High mobility group AT-hook protein 1 (Q6ZP45), Homo sapiens

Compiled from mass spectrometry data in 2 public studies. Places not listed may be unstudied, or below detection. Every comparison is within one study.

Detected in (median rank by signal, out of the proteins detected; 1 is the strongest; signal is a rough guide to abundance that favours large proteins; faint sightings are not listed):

* SEM cells	rank 870 of 8100 (1 study)
* KCNR cells	rank 2000 of 8700 (1 study)
* MAST109 cells	rank 3400 of 8700 (1 study)
* Mast97 cells	rank 5300 of 8700 (1 study)
* SH-SY5Y cells	rank 5400 of 8700 (1 study)